Title: I1JB54 – Ribosomal protein eL8/eL30/eS12/Gadd45 domain-containing protein, Glycine max

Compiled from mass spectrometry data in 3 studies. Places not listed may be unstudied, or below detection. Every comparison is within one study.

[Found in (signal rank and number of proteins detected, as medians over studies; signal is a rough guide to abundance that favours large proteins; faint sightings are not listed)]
• seed; #350 of 3500 (1 study)
• leaf; #540 of 7200 (1 study)
• alternative protein food; #700 of 4300 (1 study)